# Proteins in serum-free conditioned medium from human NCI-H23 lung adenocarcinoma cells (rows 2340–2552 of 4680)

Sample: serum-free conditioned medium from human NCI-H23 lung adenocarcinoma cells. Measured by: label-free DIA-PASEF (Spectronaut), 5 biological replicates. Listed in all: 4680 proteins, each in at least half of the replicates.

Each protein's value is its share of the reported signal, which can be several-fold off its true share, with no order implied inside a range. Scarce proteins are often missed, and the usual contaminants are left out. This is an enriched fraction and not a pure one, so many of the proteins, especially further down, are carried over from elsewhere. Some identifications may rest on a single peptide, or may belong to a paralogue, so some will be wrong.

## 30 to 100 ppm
gene	name
AAMDC	Mth938 domain-containing protein
ABRAXAS2	BRISC complex subunit Abraxas 2
ACAA1	3-ketoacyl-CoA thiolase, peroxisomal
ACYP2	Acylphosphatase-2
ADAMTS3	A disintegrin and metalloproteinase with thrombospondin motifs 3
ADD1	Alpha-adducin
ADGRL2	Adhesion G protein-coupled receptor L2
AFDN	Afadin
AGO2	Protein argonaute-2
AIDA	Axin interactor, dorsalization-associated protein
AIF1L	Allograft inflammatory factor 1-like
ALAD	Delta-aminolevulinic acid dehydratase
ALDH18A1	Delta-1-pyrroline-5-carboxylate synthase
ALDOB	Fructose-bisphosphate aldolase B
ALS2CL	ALS2 C-terminal-like protein
ANXA7	Annexin A7
AP2A1	AP-2 complex subunit alpha-1
ARFIP1	Arfaptin-1
ARL6IP1	ADP-ribosylation factor-like protein 6-interacting protein 1
ASH2L	Set1/Ash2 histone methyltransferase complex subunit ASH2
ATG4B	Cysteine protease ATG4B
ATP5F1C	ATP synthase F(1) complex subunit gamma, mitochondrial
AURKA	Aurora kinase A
BABAM1	BRISC and BRCA1-A complex member 1
BABAM2	BRISC and BRCA1-A complex member 2
BMP1	Bone morphogenetic protein 1
BOLA3	BolA-like protein 3
BOP1	Ribosome biogenesis protein BOP1
BRWD3	Bromodomain and WD repeat-containing protein 3
C2orf76	UPF0538 protein C2orf76
CAT	Catalase
CBLN4	Cerebellin-4
CCDC97	Coiled-coil domain-containing protein 97
CDH3	Cadherin-3
CDON	Cell adhesion molecule-related/down-regulated by oncogenes
CEP170	Centrosomal protein of 170 kDa
CHAMP1	Chromosome alignment-maintaining phosphoprotein 1
CKAP5	Cytoskeleton-associated protein 5
CLN5	Bis(monoacylglycero)phosphate synthase CLN5
COL11A1	Collagen alpha-1(XI) chain
COMMD8	COMM domain-containing protein 8
CPSF2	Cleavage and polyadenylation specificity factor subunit 2
CRELD2	Protein disulfide isomerase CRELD2
CSNK1A1	Casein kinase I isoform alpha
CTBP1	C-terminal-binding protein 1
CTPS2	CTP synthase 2
DBR1	Lariat debranching enzyme
DCUN1D5	DCN1-like protein 5
DDX39A	ATP-dependent RNA helicase DDX39A
DDX47	Probable ATP-dependent RNA helicase DDX47
DDX49	Probable ATP-dependent RNA helicase DDX49
DEK	Protein DEK
DNAJB11	DnaJ homolog subfamily B member 11
DNAJC10	DnaJ homolog subfamily C member 10
DNAJC13	DnaJ homolog subfamily C member 13
DNAJC17	DnaJ homolog subfamily C member 17
DPCD	Protein DPCD
DRG2	Developmentally-regulated GTP-binding protein 2
ECHDC1	Ethylmalonyl-CoA decarboxylase
EDIL3	EGF-like repeat and discoidin I-like domain-containing protein 3
EGFL7	Epidermal growth factor-like protein 7
EGFR	Epidermal growth factor receptor
EIF1AD	Probable RNA-binding protein EIF1AD
ELFN1	Protein ELFN1
ELP3	Elongator complex protein 3
EPB41L2	Band 4.1-like protein 2
EPN2	Epsin-2
EXOSC7	Exosome complex component RRP42
EXTL2	Exostosin-like 2
FHL3	Four and a half LIM domains protein 3
FLRT2	Leucine-rich repeat transmembrane protein FLRT2
FMC1	Protein FMC1 homolog
FTO	Alpha-ketoglutarate-dependent dioxygenase FTO
GABPA	GA-binding protein alpha chain
GAR1	H/ACA ribonucleoprotein complex subunit 1
GATAD2B	Transcriptional repressor p66-beta
GATD1	Glutamine amidotransferase-like class 1 domain-containing protein 1
GCN1	Stalled ribosome sensor GCN1
GFM1	Elongation factor G, mitochondrial
GINS4	DNA replication complex GINS protein SLD5
GMDS	GDP-mannose 4,6 dehydratase
GNG5	Guanine nucleotide-binding protein G(I)/G(S)/G(O) subunit gamma-5
GOSR1	Golgi SNAP receptor complex member 1
GPN1	GPN-loop GTPase 1
GTF2A1	Transcription initiation factor IIA subunit 1
HERC4	Probable E3 ubiquitin-protein ligase HERC4
HGF	Hepatocyte growth factor
HMGN1	Non-histone chromosomal protein HMG-14
HNRNPH2	Heterogeneous nuclear ribonucleoprotein H2
HSP90AA4P	Putative heat shock protein HSP 90-alpha A4
HSP90AA5P	Putative heat shock protein HSP 90-alpha A5
HUWE1	E3 ubiquitin-protein ligase HUWE1
IARS1	Isoleucine--tRNA ligase, cytoplasmic
ICAM5	Intercellular adhesion molecule 5
IFITM3	Interferon-induced transmembrane protein 3
IGF2BP3	Insulin-like growth factor 2 mRNA-binding protein 3
IMMT	MICOS complex subunit MIC60
IPO11	Importin-11
JAG1	Protein jagged-1
KDM1A	Lysine-specific histone demethylase 1A
KIF2A	Kinesin-like protein KIF2A
KNSTRN	Small kinetochore-associated protein
KRR1	KRR1 small subunit processome component homolog
KYAT1	Kynurenine--oxoglutarate transaminase 1
LAMA2	Laminin subunit alpha-2
LAMTOR5	Ragulator complex protein LAMTOR5
LBR	Delta(14)-sterol reductase LBR
LEMD3	Inner nuclear membrane protein Man1
LGI3	Leucine-rich repeat LGI family member 3
LIMS1	LIM and senescent cell antigen-like-containing domain protein 1
LIN7C	Protein lin-7 homolog C
LPP	Lipoma-preferred partner
LRBA	Lipopolysaccharide-responsive and beige-like anchor protein
LRP2	Low-density lipoprotein receptor-related protein 2
LRRFIP2	Leucine-rich repeat flightless-interacting protein 2
LUZP1	Leucine zipper protein 1
MAN1B1	Endoplasmic reticulum mannosyl-oligosaccharide 1,2-alpha-mannosidase
MAN2A1	Alpha-mannosidase 2
MAN2B2	Epididymis-specific alpha-mannosidase
MATN3	Matrilin-3
MCMBP	Mini-chromosome maintenance complex-binding protein
MECR	Enoyl-[acyl-carrier-protein] reductase, mitochondrial
MGAT5	Alpha-1,6-mannosylglycoprotein 6-beta-N-acetylglucosaminyltransferase A
MMP11	Stromelysin-3
MORC4	MORC family CW-type zinc finger protein 4
MPHOSPH10	U3 small nucleolar ribonucleoprotein protein MPP10
MSRA	Mitochondrial peptide methionine sulfoxide reductase
MTHFD2	Bifunctional methylenetetrahydrofolate dehydrogenase/cyclohydrolase, mitochondrial
MYO1C	Unconventional myosin-Ic
MZT2B/MZT2A	Mitotic-spindle organizing protein 2B
NECTIN3	Nectin-3
NFKBIB	NF-kappa-B inhibitor beta
NFU1	NFU1 iron-sulfur cluster scaffold homolog, mitochondrial
NME3	Nucleoside diphosphate kinase 3
NTMT1	N-terminal Xaa-Pro-Lys N-methyltransferase 1
NUP155	Nuclear pore complex protein Nup155
OGN	Mimecan
OLR1	Oxidized low-density lipoprotein receptor 1
OXSR1	Serine/threonine-protein kinase OSR1
PALM2AKAP2	PALM2-AKAP2 fusion protein
PARN	Poly(A)-specific ribonuclease PARN
PDHA1	Pyruvate dehydrogenase E1 component subunit alpha, somatic form, mitochondrial
PDS5B	Sister chromatid cohesion protein PDS5 homolog B
PHB1	Prohibitin 1
PKIG	cAMP-dependent protein kinase inhibitor gamma
PPP1R8	Nuclear inhibitor of protein phosphatase 1
PPP4R3B	Serine/threonine-protein phosphatase 4 regulatory subunit 3B
PPP4R3C	Protein PPP4R3C
PRKAA1	5'-AMP-activated protein kinase catalytic subunit alpha-1
PRKAR1A	cAMP-dependent protein kinase type I-alpha regulatory subunit
PROS1	Vitamin K-dependent protein S
PRPF31	U4/U6 small nuclear ribonucleoprotein Prp31
PRPF40A	Pre-mRNA-processing factor 40 homolog A
PSRC1	Proline/serine-rich coiled-coil protein 1
PTGFRN	Prostaglandin F2 receptor negative regulator
PUDP	Pseudouridine-5'-phosphatase
PURA	Transcriptional activator protein Pur-alpha
PURB	Transcriptional regulator protein Pur-beta
RAP1A	Ras-related protein Rap-1A
RBM14	RNA-binding protein 14
RBM4B	RNA-binding protein 4B
RMDN1	Regulator of microtubule dynamics protein 1
RPL38	Large ribosomal subunit protein eL38
RPRD1A	Regulation of nuclear pre-mRNA domain-containing protein 1A
RTN3	Reticulon-3
SCARB2	Lysosome membrane protein 2
SCFD1	Sec1 family domain-containing protein 1
SCPEP1	Retinoid-inducible serine carboxypeptidase
SEC14L4	SEC14-like protein 4
SEC16A	Protein transport protein Sec16A
SETD7	Histone-lysine N-methyltransferase SETD7
SFSWAP	Splicing factor, suppressor of white-apricot homolog
SLC38A10	Solute carrier family 38 member 10
SLIRP	SRA stem-loop-interacting RNA-binding protein, mitochondrial
SMAP	Small acidic protein
SMYD5	Protein-lysine N-trimethyltransferase SMYD5
SNF8	Vacuolar-sorting protein SNF8
SNX5	Sorting nexin-5
SNX9	Sorting nexin-9
SON	Protein SON
SPP2	Secreted phosphoprotein 24
SSRP1	FACT complex subunit SSRP1
STARD7	StAR-related lipid transfer protein 7, mitochondrial
STAU1	Double-stranded RNA-binding protein Staufen homolog 1
STUB1	E3 ubiquitin-protein ligase CHIP
STX10	Syntaxin-10
STX8	Syntaxin-8
STXBP1	Syntaxin-binding protein 1
TACO1	Translational activator of cytochrome c oxidase 1
TBC1D15	TBC1 domain family member 15
THUMPD1	THUMP domain-containing protein 1
TMED8	Protein TMED8
TOMM34	Mitochondrial import receptor subunit TOM34
TOR1AIP2	Torsin-1A-interacting protein 2
TRMT61A	tRNA (adenine(58)-N(1))-methyltransferase catalytic subunit TRMT61A
TSR2	Pre-rRNA-processing protein TSR2 homolog
TTC4	Tetratricopeptide repeat protein 4
TTLL12	Tubulin--tyrosine ligase-like protein 12
TUBA4A	Tubulin alpha-4A chain
TUBB4A	Tubulin beta-4A chain
UFL1	E3 UFM1-protein ligase 1
USP24	Ubiquitin carboxyl-terminal hydrolase 24
USP9X	Ubiquitin carboxyl-terminal hydrolase 9X
VPS36	Vacuolar protein-sorting-associated protein 36
VTI1B	Vesicle transport through interaction with t-SNAREs homolog 1B
VWA5A	von Willebrand factor A domain-containing protein 5A
WDR43	WD repeat-containing protein 43
WDR48	WD repeat-containing protein 48
WNK4	Serine/threonine-protein kinase WNK4
WRNIP1	ATPase WRNIP1
XRCC4	DNA repair protein XRCC4
XYLB	Xylulose kinase
ZFPL1	Zinc finger protein-like 1